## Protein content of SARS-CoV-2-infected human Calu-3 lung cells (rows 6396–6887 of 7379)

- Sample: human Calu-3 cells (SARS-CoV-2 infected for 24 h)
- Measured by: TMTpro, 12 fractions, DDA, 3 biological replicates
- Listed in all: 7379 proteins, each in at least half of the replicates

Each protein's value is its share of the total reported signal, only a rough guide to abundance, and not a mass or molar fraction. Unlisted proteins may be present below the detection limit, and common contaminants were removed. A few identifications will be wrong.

symbol	name	abundance (ppm)
MTNAP1	Mitochondrial nucleoid-associated protein 1	2.1
MINDY3	Ubiquitin carboxyl-terminal hydrolase MINDY-3	2.1
POC5	Centrosomal protein POC5	2.1
GLYCTK	Glycerate kinase	2.1
NDRG2	Protein NDRG2	2.1
UBE2L5	Ubiquitin-conjugating enzyme E2 L5	2.1
CEBPG	CCAAT/enhancer-binding protein gamma	2.1
KDM5B	Lysine-specific demethylase 5B	2.1
LTBP1	Latent-transforming growth factor beta-binding protein 1	2.1
PRPF18	Pre-mRNA-splicing factor 18	2.1
BCL2L12	Bcl-2-like protein 12	2.1
CENPH	Centromere protein H	2.1
C1orf122	Uncharacterized protein C1orf122	2.1
IQSEC1	IQ motif and SEC7 domain-containing protein 1	2.1
ATP6V0A4	V-type proton ATPase 116 kDa subunit a 4	2.1
RAB20	Ras-related protein Rab-20	2
CASZ1	Zinc finger protein castor homolog 1	2
TAPT1	Transmembrane anterior posterior transformation protein 1 homolog	2
HERC1	Probable E3 ubiquitin-protein ligase HERC1	2
LDLRAP1	Low density lipoprotein receptor adapter protein 1	2
ACAD10	Acyl-CoA dehydrogenase family member 10	2
RUFY3	Protein RUFY3	2
GPN3	GPN-loop GTPase 3	2
GMIP	GEM-interacting protein	2
CUEDC2	CUE domain-containing protein 2	2
SBF2	Myotubularin-related protein 13	2
ERBB3	Receptor tyrosine-protein kinase erbB-3	2
ATN1	Atrophin-1	2
SPC24	Kinetochore protein Spc24	2
TULP3	Tubby-related protein 3	2
COMMD8	COMM domain-containing protein 8	2
PTP4A1	Protein tyrosine phosphatase type IVA 1	2
PGM5	Phosphoglucomutase-like protein 5	2
BCLAF3	BCLAF1 and THRAP3 family member 3	2
PIGX	GPI alpha-1,4-mannosyltransferase I, stabilizing subunit	2
SLC7A8	Large neutral amino acids transporter small subunit 2	2
SP4	Transcription factor Sp4	2
CASP10	Caspase-10	2
PLXND1	Plexin-D1	2
CTU1	Cytoplasmic tRNA 2-thiolation protein 1	2
C3orf38	Uncharacterized protein C3orf38	2
ECHDC3	Enoyl-CoA hydratase domain-containing protein 3, mitochondrial	2
SNX24	Sorting nexin-24	2
KRIT1	Krev interaction trapped protein 1	2
PHF12	PHD finger protein 12	2
CENPM	Centromere protein M	2
UNC13B	Protein unc-13 homolog B	2
BAZ2B	Bromodomain adjacent to zinc finger domain protein 2B	2
U2AF1L4	Splicing factor U2AF 26 kDa subunit	2
ORMDL2	ORM1-like protein 2	2
TRIM44	Tripartite motif-containing protein 44	2
SPOCK2	Testican-2	2
ABCC10	ATP-binding cassette sub-family C member 10	2
PALMD	Palmdelphin	2
TRPT1	tRNA 2'-phosphotransferase 1	2
HABP4	Intracellular hyaluronan-binding protein 4	2
WDR76	WD repeat-containing protein 76	2
ABL2	Tyrosine-protein kinase ABL2	2
RALGAPA2	Ral GTPase-activating protein subunit alpha-2	2
C5orf24	UPF0461 protein C5orf24	2
ABL1	Tyrosine-protein kinase ABL1	2
HEMK2	Methyltransferase HEMK2	2
TERF1	Telomeric repeat-binding factor 1	1.9
ACTC1	Actin, alpha cardiac muscle 1	1.9
WASF1	Actin-binding protein WASF1	1.9
OGDHL	2-oxoglutarate dehydrogenase-like, mitochondrial	1.9
NOTCH3	Neurogenic locus notch homolog protein 3	1.9
R3HCC1	R3H and coiled-coil domain-containing protein 1	1.9
RRM2B	Ribonucleoside-diphosphate reductase subunit M2 B	1.9
GNPDA2	Glucosamine-6-phosphate deaminase 2	1.9
PRR5	Proline-rich protein 5	1.9
IFT27	Intraflagellar transport protein 27 homolog	1.9
STARD4	StAR-related lipid transfer protein 4	1.9
SLC29A2	Equilibrative nucleoside transporter 2	1.9
TBC1D22B	TBC1 domain family member 22B	1.9
TBC1D22A	TBC1 domain family member 22A	1.9
PAIP2	Polyadenylate-binding protein-interacting protein 2	1.9
MIER3	Mesoderm induction early response protein 3	1.9
JADE1	Protein Jade-1	1.9
RFWD3	E3 ubiquitin-protein ligase RFWD3	1.9
PEX10	Peroxisome biogenesis factor 10	1.9
AGAP1	Arf-GAP with GTPase, ANK repeat and PH domain-containing protein 1	1.9
L3HYPDH	Trans-3-hydroxy-L-proline dehydratase	1.9
CLDN6	Claudin-6	1.9
BRCA1	Breast cancer type 1 susceptibility protein	1.9
PGM2L1	Glucose 1,6-bisphosphate synthase	1.9
UBE2L6	Ubiquitin/ISG15-conjugating enzyme E2 L6	1.9
ABCD4	Lysosomal cobalamin transporter ABCD4	1.9
PCGF2	Polycomb group RING finger protein 2	1.9
ZNF445	Zinc finger protein 445	1.9
NFKBIB	NF-kappa-B inhibitor beta	1.9
NEK6	Serine/threonine-protein kinase Nek6	1.9
MCFD2	Multiple coagulation factor deficiency protein 2	1.9
CTH	Cystathionine gamma-lyase	1.9
FIG4	Polyphosphoinositide phosphatase	1.9
MUC1	Mucin-1	1.9
CCDC9B	Coiled-coil domain-containing protein 9B	1.9
METTL8	tRNA N(3)-cytidine methyltransferase METTL8, mitochondrial	1.9
SGO2	Shugoshin 2	1.9
HSF2	Heat shock factor protein 2	1.9
GEMIN7	Gem-associated protein 7	1.9
EOGT	EGF domain-specific O-linked N-acetylglucosamine transferase	1.9
IRAK1	Interleukin-1 receptor-associated kinase 1	1.9
TMEM102	Transmembrane protein 102	1.9
DDX60L	Probable ATP-dependent RNA helicase DDX60-like	1.9
STK31	Serine/threonine-protein kinase 31	1.9
TNFRSF10B	Tumor necrosis factor receptor superfamily member 10B	1.9
PLPP6	Polyisoprenoid diphosphate/phosphate phosphohydrolase PLPP6	1.9
SSH1	Protein phosphatase Slingshot homolog 1	1.9
TUBGCP5	Gamma-tubulin complex component 5	1.8
SMTNL2	Smoothelin-like protein 2	1.8
PAN3	PAN2-PAN3 deadenylation complex subunit PAN3	1.8
RFX5	DNA-binding protein RFX5	1.8
MDP1	Magnesium-dependent phosphatase 1	1.8
GBP1	Guanylate-binding protein 1	1.8
KDM2B	Lysine-specific demethylase 2B	1.8
SLF2	SMC5-SMC6 complex localization factor protein 2	1.8
TATDN3	Deoxyribonuclease TATDN3	1.8
N4BP2	NEDD4-binding protein 2	1.8
HDDC2	5'-deoxynucleotidase HDDC2	1.8
SEPTIN14	Septin-14	1.8
NCOA7	Nuclear receptor coactivator 7	1.8
METTL5	rRNA N(6)-adenosine-methyltransferase METTL5	1.8
DVL1	Segment polarity protein dishevelled homolog DVL-1	1.8
LIMD1	LIM domain-containing protein 1	1.8
BICRA	BRD4-interacting chromatin-remodeling complex-associated protein	1.8
SPICE1	Spindle and centriole-associated protein 1	1.8
FBXO9	F-box only protein 9	1.8
ARL13B	ADP-ribosylation factor-like protein 13B	1.8
THTPA	Thiamine-triphosphatase	1.8
PANK1	Pantothenate kinase 1	1.8
USH1C	Harmonin	1.8
MGLL	Monoglyceride lipase	1.8
C11orf52	Uncharacterized protein C11orf52	1.8
TMEM115	Transmembrane protein 115	1.8
FEM1B	Protein fem-1 homolog B	1.8
SINHCAF	SIN3-HDAC complex-associated factor	1.8
KCTD10	BTB/POZ domain-containing adapter for CUL3-mediated RhoA degradation protein 3	1.8
SEC14L1	SEC14-like protein 1	1.8
BIN3	Bridging integrator 3	1.8
CIAO3	Cytosolic iron-sulfur assembly component 3	1.8
TDRD3	Tudor domain-containing protein 3	1.8
SIK2	Serine/threonine-protein kinase SIK2	1.8
SLC6A9	Sodium- and chloride-dependent glycine transporter 1	1.8
STXBP1	Syntaxin-binding protein 1	1.8
BMP7	Bone morphogenetic protein 7	1.8
TRMT10A	tRNA methyltransferase 10 homolog A	1.8
L3MBTL3	Lethal(3)malignant brain tumor-like protein 3	1.8
APBB1	Amyloid beta precursor protein binding family B member 1	1.8
RTL8C	Retrotransposon Gag-like protein 8C	1.8
ANKRD52	Serine/threonine-protein phosphatase 6 regulatory ankyrin repeat subunit C	1.8
TMC5	Transmembrane channel-like protein 5	1.8
TYK2	Non-receptor tyrosine-protein kinase TYK2	1.8
PPP1R37	Protein phosphatase 1 regulatory subunit 37	1.8
SIRT7	NAD-dependent protein deacetylase sirtuin-7	1.8
CSNK1E	Casein kinase I isoform epsilon	1.8
BOD1	Biorientation of chromosomes in cell division protein 1	1.8
RFFL	E3 ubiquitin-protein ligase rififylin	1.8
CCDC82	Coiled-coil domain-containing protein 82	1.8
CEBPA	CCAAT/enhancer-binding protein alpha	1.8
SNRNP35	U11/U12 small nuclear ribonucleoprotein 35 kDa protein	1.8
FHIP2B	FHF complex subunit HOOK-interacting protein 2B	1.8
ZC2HC1A	Zinc finger C2HC domain-containing protein 1A	1.7
RYBP	RING1 and YY1-binding protein	1.7
KIFC3	Kinesin-like protein KIFC3	1.7
SLC46A1	Proton-coupled folate transporter	1.7
KIF16B	Kinesin-like protein KIF16B	1.7
CHTF8	Chromosome transmission fidelity protein 8 homolog	1.7
STARD3NL	STARD3 N-terminal-like protein	1.7
RPP14	Ribonuclease P protein subunit p14	1.7
FUT4	Alpha-(1,3)-fucosyltransferase 4	1.7
SLC39A8	Metal cation symporter ZIP8	1.7
SHKBP1	SH3KBP1-binding protein 1	1.7
MAFG	Transcription factor MafG	1.7
ZBTB10	Zinc finger and BTB domain-containing protein 10	1.7
ANKRD49	Ankyrin repeat domain-containing protein 49	1.7
EIF4EBP1	Eukaryotic translation initiation factor 4E-binding protein 1	1.7
HMGXB4	HMG domain-containing protein 4	1.7
RELB	Transcription factor RelB	1.7
IFT172	Intraflagellar transport protein 172 homolog	1.7
LSM5	U6 snRNA-associated Sm-like protein LSm5	1.7
ERCC5	DNA excision repair protein ERCC-5	1.7
NDOR1	NADPH-dependent diflavin oxidoreductase 1	1.7
CYTH3	Cytohesin-3	1.7
ARV1	Protein ARV1	1.7
PLPP3	Phospholipid phosphatase 3	1.7
CRADD	Death domain-containing protein CRADD	1.7
PLEKHO2	Pleckstrin homology domain-containing family O member 2	1.7
SDHAF3	Succinate dehydrogenase assembly factor 3, mitochondrial	1.7
CD109	CD109 antigen	1.7
ZRSR2	U2 small nuclear ribonucleoprotein auxiliary factor 35 kDa subunit-related protein 2	1.7
NCOA2	Nuclear receptor coactivator 2	1.7
SCAI	Protein SCAI	1.7
TRIM14	Tripartite motif-containing protein 14	1.7
POLR3D	DNA-directed RNA polymerase III subunit RPC4	1.7
GALNT10	Polypeptide N-acetylgalactosaminyltransferase 10	1.7
NLK	Serine/threonine-protein kinase NLK	1.7
DPY19L4	Probable C-mannosyltransferase DPY19L4	1.7
NEXN	Nexilin	1.7
ANGEL2	Protein angel homolog 2	1.7
FOXJ3	Forkhead box protein J3	1.7
ERCC6	DNA excision repair protein ERCC-6	1.7
VGLL1	Transcription cofactor vestigial-like protein 1	1.6
DVL3	Segment polarity protein dishevelled homolog DVL-3	1.6
PLEKHM1	Pleckstrin homology domain-containing family M member 1	1.6
C2orf69	Mitochondrial protein C2orf69	1.6
FBXO44	F-box only protein 44	1.6
GABPB1	GA-binding protein subunit beta-1	1.6
CRIM1	Cysteine-rich motor neuron 1 protein	1.6
COMMD3	COMM domain-containing protein 3	1.6
MED25	Mediator of RNA polymerase II transcription subunit 25	1.6
NHSL1	NHS-like protein 1	1.6
KAT5	Histone acetyltransferase KAT5	1.6
HAUS8	HAUS augmin-like complex subunit 8	1.6
FBXL19	F-box/LRR-repeat protein 19	1.6
CDH2	Cadherin-2	1.6
APC	Adenomatous polyposis coli protein	1.6
SAMD1	Sterile alpha motif domain-containing protein 1	1.6
MYH7B	Myosin-7B	1.6
SLC12A3	Solute carrier family 12 member 3	1.6
CTNND2	Catenin delta-2	1.6
TOR2A	Torsin-2A	1.6
CCDC61	Centrosomal protein CCDC61	1.6
PGAM4	Probable phosphoglycerate mutase 4	1.6
FBXO21	F-box only protein 21	1.6
MARCHF7	E3 ubiquitin-protein ligase MARCHF7	1.6
PDSS1	All trans-polyprenyl-diphosphate synthase PDSS1	1.6
DPY19L3	Protein C-mannosyl-transferase DPY19L3	1.6
SYNM	Synemin	1.6
ASF1A	Histone chaperone ASF1A	1.6
DOT1L	Histone-lysine N-methyltransferase, H3 lysine-79 specific	1.6
CEPT1	Choline/ethanolaminephosphotransferase 1	1.6
GPR180	Integral membrane protein GPR180	1.6
NRG1	Pro-neuregulin-1, membrane-bound isoform	1.6
MYPOP	Myb-related transcription factor, partner of profilin	1.6
PNKD	Probable thioesterase PNKD	1.6
CAMSAP1	Calmodulin-regulated spectrin-associated protein 1	1.6
RCCD1	RCC1 domain-containing protein 1	1.6
TAPBPL	Tapasin-related protein	1.6
CRACD	Capping protein-inhibiting regulator of actin dynamics	1.6
UBAC1	Ubiquitin-associated domain-containing protein 1	1.6
SIPA1	Signal-induced proliferation-associated protein 1	1.6
MAP3K6	Mitogen-activated protein kinase kinase kinase 6	1.6
TUBA8	Tubulin alpha-8 chain	1.6
WDFY3	WD repeat and FYVE domain-containing protein 3	1.6
APOD	Apolipoprotein D	1.6
UBE2J1	Ubiquitin-conjugating enzyme E2 J1	1.6
RNASEL	2-5A-dependent ribonuclease	1.6
BLTP3B	Bridge-like lipid transfer protein family member 3B	1.6
DTX2	Probable E3 ubiquitin-protein ligase DTX2	1.6
FASTKD1	FAST kinase domain-containing protein 1, mitochondrial	1.6
RNF168	E3 ubiquitin-protein ligase RNF168	1.6
UQCC3	Ubiquinol-cytochrome-c reductase complex assembly factor 3	1.6
PTPN3	Tyrosine-protein phosphatase non-receptor type 3	1.6
AP5S1	AP-5 complex subunit sigma-1	1.6
TMEM9B	Transmembrane protein 9B	1.5
AGT	Angiotensinogen	1.5
HERPUD1	Homocysteine-responsive endoplasmic reticulum-resident ubiquitin-like domain member 1 protein	1.5
SCAPER	S phase cyclin A-associated protein in the endoplasmic reticulum	1.5
MPP2	MAGUK p55 subfamily member 2	1.5
APOBEC3F	DNA dC->dU-editing enzyme APOBEC-3F	1.5
LIMK2	LIM domain kinase 2	1.5
CCHCR1	Coiled-coil alpha-helical rod protein 1	1.5
AGO3	Protein argonaute-3	1.5
CTSL	Procathepsin L	1.5
ABHD17B	Alpha/beta hydrolase domain-containing protein 17B	1.5
RBM38	RNA-binding protein 38	1.5
OLR1	Oxidized low-density lipoprotein receptor 1	1.5
YAF2	YY1-associated factor 2	1.5
OTUD3	OTU domain-containing protein 3	1.5
FRMD8	FERM domain-containing protein 8	1.5
DTNB	Dystrobrevin beta	1.5
UBE2D3	Ubiquitin-conjugating enzyme E2 D3	1.5
ANAPC16	Anaphase-promoting complex subunit 16	1.5
POLE4	DNA polymerase epsilon subunit 4	1.5
MMADHC	Cobalamin trafficking protein CblD	1.5
EPN3	Epsin-3	1.5
ANKS3	Ankyrin repeat and SAM domain-containing protein 3	1.5
NCBP2AS2	Protein NCBP2AS2	1.5
NDUFAF6	NADH dehydrogenase (ubiquinone) complex I, assembly factor 6	1.5
PNPLA8	Calcium-independent phospholipase A2-gamma	1.5
HAL	Histidine ammonia-lyase	1.5
PARD3B	Partitioning defective 3 homolog B	1.5
RAP2C	Ras-related protein Rap-2c	1.5
SEMA3C	Semaphorin-3C	1.5
MYO9A	Unconventional myosin-IXa	1.5
DMD	Dystrophin	1.5
PCDHGC3	Protocadherin gamma-C3	1.5
N4BP3	NEDD4-binding protein 3	1.5
SETD1A	Histone-lysine N-methyltransferase SETD1A	1.5
ZNF624	Zinc finger protein 624	1.5
FGD3	FYVE, RhoGEF and PH domain-containing protein 3	1.5
HRAS	GTPase HRas	1.5
INO80B	INO80 complex subunit B	1.5
PARP10	Protein mono-ADP-ribosyltransferase PARP10	1.5
ATP9B	Probable phospholipid-transporting ATPase IIB	1.5
ATAD2B	ATPase family AAA domain-containing protein 2B	1.5
TNIP1	TNFAIP3-interacting protein 1	1.5
NBEA	Neurobeachin	1.5
PLSCR3	Phospholipid scramblase 3	1.5
GGNBP2	Gametogenetin-binding protein 2	1.4
GET1	Guided entry of tail-anchored proteins factor 1	1.4
BMI1	Polycomb complex protein BMI-1	1.4
ZNF219	Zinc finger protein 219	1.4
KLHDC7A	Kelch domain-containing protein 7A	1.4
CBLC	E3 ubiquitin-protein ligase CBL-C	1.4
RAB40C	Ras-related protein Rab-40C	1.4
TTC14	Tetratricopeptide repeat protein 14	1.4
XAGE2	X antigen family member 2	1.4
DEPDC1B	DEP domain-containing protein 1B	1.4
DDX60	Probable ATP-dependent RNA helicase DDX60	1.4
INAVA	Innate immunity activator protein	1.4
TRIM32	E3 ubiquitin-protein ligase TRIM32	1.4
RCHY1	RING finger and CHY zinc finger domain-containing protein 1	1.4
MYO18B	Unconventional myosin-XVIIIb	1.4
ZNF143	Zinc finger protein 143	1.4
LAMA1	Laminin subunit alpha-1	1.4
TMEM87B	Transmembrane protein 87B	1.4
MTSS1	Protein MTSS 1	1.4
STXBP5	Syntaxin-binding protein 5	1.4
OFD1	Centriole and centriolar satellite protein OFD1	1.4
ZHX1	Zinc fingers and homeoboxes protein 1	1.4
TECPR2	Tectonin beta-propeller repeat-containing protein 2	1.4
TRAF3IP2	E3 ubiquitin ligase TRAF3IP2	1.4
TLK1	Serine/threonine-protein kinase tousled-like 1	1.4
SGCE	Epsilon-sarcoglycan	1.4
FLRT3	Leucine-rich repeat transmembrane protein FLRT3	1.4
CLDN7	Claudin-7	1.4
ZFAND6	AN1-type zinc finger protein 6	1.4
SHPRH	E3 ubiquitin-protein ligase SHPRH	1.4
CDC25C	M-phase inducer phosphatase 3	1.4
FASTK	Fas-activated serine/threonine kinase	1.4
LMF1	Lipase maturation factor 1	1.4
RAB3B	Ras-related protein Rab-3B	1.4
GLIPR1	Glioma pathogenesis-related protein 1	1.4
MRTFA	Myocardin-related transcription factor A	1.4
ITPKA	Inositol-trisphosphate 3-kinase A	1.3
ASF1B	Histone chaperone ASF1B	1.3
R3HCC1L	Coiled-coil domain-containing protein R3HCC1L	1.3
FASTKD3	FAST kinase domain-containing protein 3, mitochondrial	1.3
ID1	DNA-binding protein inhibitor ID-1	1.3
NOTCH1	Neurogenic locus notch homolog protein 1	1.3
SGO1	Shugoshin 1	1.3
SETD6	N-lysine methyltransferase SETD6	1.3
AKAP10	A-kinase anchor protein 10, mitochondrial	1.3
PYROXD1	Pyridine nucleotide-disulfide oxidoreductase domain-containing protein 1	1.3
CERS1	Ceramide synthase 1	1.3
CFAP36	Cilia- and flagella-associated protein 36	1.3
CADM4	Cell adhesion molecule 4	1.3
POTEI	POTE ankyrin domain family member I	1.3
TMEM59	Transmembrane protein 59	1.3
TYMP	Thymidine phosphorylase	1.3
NEU3	Sialidase-3	1.3
RNF141	RING finger protein 141	1.3
EAPP	E2F-associated phosphoprotein	1.3
TENT2	Poly(A) RNA polymerase GLD2	1.3
LRRC8D	Volume-regulated anion channel subunit LRRC8D	1.3
MINDY2	Ubiquitin carboxyl-terminal hydrolase MINDY-2	1.3
CBX6	Chromobox protein homolog 6	1.3
SELENON	Selenoprotein N	1.3
ZNHIT3	Zinc finger HIT domain-containing protein 3	1.3
XRCC3	DNA repair protein XRCC3	1.3
ANKRD13A	Ankyrin repeat domain-containing protein 13A	1.3
STK17B	Serine/threonine-protein kinase 17B	1.3
ABCA2	ATP-binding cassette sub-family A member 2	1.3
TANGO6	Transport and Golgi organization protein 6 homolog	1.3
ITFG2	KICSTOR complex protein ITFG2	1.3
CPA2	Carboxypeptidase A2	1.3
PAGR1	PAXIP1-associated glutamate-rich protein 1	1.3
STING1	Stimulator of interferon genes protein	1.3
RAB6B	Ras-related protein Rab-6B	1.3
SARDH	Sarcosine dehydrogenase, mitochondrial	1.3
BRSK2	Serine/threonine-protein kinase BRSK2	1.3
KCTD1	BTB/POZ domain-containing protein KCTD1	1.3
GABRP	Gamma-aminobutyric acid receptor subunit pi	1.3
GLIPR2	Golgi-associated plant pathogenesis-related protein 1	1.3
GIT2	ARF GTPase-activating protein GIT2	1.2
CD99	CD99 antigen	1.2
ZNF195	Zinc finger protein 195	1.2
MRFAP1	MORF4 family-associated protein 1	1.2
NECTIN1	Nectin-1	1.2
MBTD1	MBT domain-containing protein 1	1.2
CSNK1G3	Casein kinase I isoform gamma-3	1.2
ZNF516	Zinc finger protein 516	1.2
BRPF3	Bromodomain and PHD finger-containing protein 3	1.2
KBTBD6	Kelch repeat and BTB domain-containing protein 6	1.2
PRPF40B	Pre-mRNA-processing factor 40 homolog B	1.2
MED19	Mediator of RNA polymerase II transcription subunit 19	1.2
EFHD1	EF-hand domain-containing protein D1	1.2
PANK2	Pantothenate kinase 2, mitochondrial	1.2
PPP2R5B	Serine/threonine-protein phosphatase 2A 56 kDa regulatory subunit beta isoform	1.2
SLFN11	Schlafen family member 11	1.2
FBXL8	F-box/LRR-repeat protein 8	1.2
ZBTB34	Zinc finger and BTB domain-containing protein 34	1.2
ALKBH1	Nucleic acid dioxygenase ALKBH1	1.2
GFOD2	Glucose-fructose oxidoreductase domain-containing protein 2	1.2
DEPDC5	GATOR1 complex protein DEPDC5	1.2
TRMT2B	tRNA (uracil-5-)-methyltransferase homolog B	1.2
SCGB2A1	Mammaglobin-B	1.2
NAA38	N-alpha-acetyltransferase 38, NatC auxiliary subunit	1.2
SMURF2	E3 ubiquitin-protein ligase SMURF2	1.2
ZNF646	Zinc finger protein 646	1.2
ZNF131	Zinc finger protein 131	1.2
MAP4K2	Mitogen-activated protein kinase kinase kinase kinase 2	1.2
PPTC7	Protein phosphatase PTC7 homolog	1.2
PPP3CC	Serine/threonine-protein phosphatase 2B catalytic subunit gamma isoform	1.2
RNFT1	E3 ubiquitin-protein ligase RNFT1	1.2
TFE3	Transcription factor E3	1.2
SESTD1	SEC14 domain and spectrin repeat-containing protein 1	1.2
ASTE1	Single-strand DNA endonuclease ASTE1	1.2
JRKL	Jerky protein homolog-like	1.2
FRS2	Fibroblast growth factor receptor substrate 2	1.2
RBM23	Probable RNA-binding protein 23	1.2
PADI2	Protein-arginine deiminase type-2	1.2
TUBGCP6	Gamma-tubulin complex component 6	1.2
COX11	Cytochrome c oxidase assembly protein COX11, mitochondrial	1.2
PGPEP1	Pyroglutamyl-peptidase 1	1.2
AEBP2	Zinc finger protein AEBP2	1.2
RAC3	Ras-related C3 botulinum toxin substrate 3	1.2
CIZ1	Cip1-interacting zinc finger protein	1.2
TRIM39	E3 ubiquitin-protein ligase TRIM39	1.2
MLST8	Target of rapamycin complex subunit LST8	1.2
P3H3	Prolyl 3-hydroxylase 3	1.2
SREBF1	Sterol regulatory element-binding protein 1	1.2
SUGCT	Succinyl-CoA:glutarate CoA-transferase	1.2
CHSY1	Chondroitin sulfate synthase 1	1.2
CENPN	Centromere protein N	1.2
SLC26A6	Solute carrier family 26 member 6	1.2
VPS13B	Intermembrane lipid transfer protein VPS13B	1.2
PTK6	Protein-tyrosine kinase 6	1.1
MANSC1	MANSC domain-containing protein 1	1.1
LRP5	Low-density lipoprotein receptor-related protein 5	1.1
TFPI	Tissue factor pathway inhibitor	1.1
GINM1	Glycoprotein integral membrane protein 1	1.1
TBC1D12	TBC1 domain family member 12	1.1
FRMD6	FERM domain-containing protein 6	1.1
ZC3H11B	Zinc finger CCCH domain-containing protein 11B	1.1
CHKB	Choline/ethanolamine kinase	1.1
NET1	Neuroepithelial cell-transforming gene 1 protein	1.1
ADAM8	Disintegrin and metalloproteinase domain-containing protein 8	1.1
CBX2	Chromobox protein homolog 2	1.1
IKBKB	Inhibitor of nuclear factor kappa-B kinase subunit beta	1.1
SLC25A35	Solute carrier family 25 member 35	1.1
MEIS2	Homeobox protein Meis2	1.1
POLR3H	DNA-directed RNA polymerase III subunit RPC8	1.1
RNF126	E3 ubiquitin-protein ligase RNF126	1.1
DCBLD1	Discoidin, CUB and LCCL domain-containing protein 1	1.1
CPTP	Ceramide-1-phosphate transfer protein	1.1
LEPROT	Leptin receptor gene-related protein	1.1
CXXC5	CXXC-type zinc finger protein 5	1.1
RTKN2	Rhotekin-2	1.1
C2CD2	C2 domain-containing protein 2	1.1
GPC4	Glypican-4	1.1
KLHL25	Kelch-like protein 25	1.1
SLC39A1	Zinc transporter ZIP1	1.1
BCORL1	BCL-6 corepressor-like protein 1	1.1
APBB2	Amyloid beta precursor protein binding family B member 2	1.1
ENTPD5	Nucleoside diphosphate phosphatase ENTPD5	1.1
FBXO17	F-box only protein 17	1.1
ZBTB1	Zinc finger and BTB domain-containing protein 1	1.1
TTF1	Transcription termination factor 1	1.1
PRXL2C	Peroxiredoxin-like 2C	1.1
RBBP8NL	RBBP8 N-terminal-like protein	1.1
WDR91	WD repeat-containing protein 91	1.1
KCTD9	BTB/POZ domain-containing protein KCTD9	1.1
PROS1	Vitamin K-dependent protein S	1.1
BRF1	Transcription factor IIIB 90 kDa subunit	1.1
BPGM	Bisphosphoglycerate mutase	1.1
NOL4L	Nucleolar protein 4-like	1.1
SNAPC3	snRNA-activating protein complex subunit 3	1.1
SMCR8	Guanine nucleotide exchange protein SMCR8	1.1
ZFPM1	Zinc finger protein ZFPM1	1.1
BRCA2	Breast cancer type 2 susceptibility protein	1.1
TADA2A	Transcriptional adapter 2-alpha	1.1
MIEF2	Mitochondrial dynamics protein MID49	1.1
TRIM41	E3 ubiquitin-protein ligase TRIM41	1.1
NSD1	Histone-lysine N-methyltransferase, H3 lysine-36 specific	1.1
TRIM4	E3 ubiquitin-protein ligase TRIM4	1.1
HAAO	3-hydroxyanthranilate 3,4-dioxygenase	1.1
KPNA5	Importin subunit alpha-6	1.1
IFNGR1	Interferon gamma receptor 1	1.1
ESRRA	Steroid hormone receptor ERR1	1.1
FABP3	Fatty acid-binding protein, heart	1.1
BLOC1S6	Biogenesis of lysosome-related organelles complex 1 subunit 6	1.1
RALGPS2	Ras-specific guanine nucleotide-releasing factor RalGPS2	1.1
PLEKHJ1	Pleckstrin homology domain-containing family J member 1	1.1
TTMP	TPA-induced transmembrane protein	1.1
FBXL4	F-box/LRR-repeat protein 4	1.1
TARBP1	tRNA (guanosine(18)-2'-O)-methyltransferase TARBP1	1
ARR3	Arrestin-C	1
AKAP11	A-kinase anchor protein 11	1
GPCPD1	Glycerophosphocholine phosphodiesterase GPCPD1	1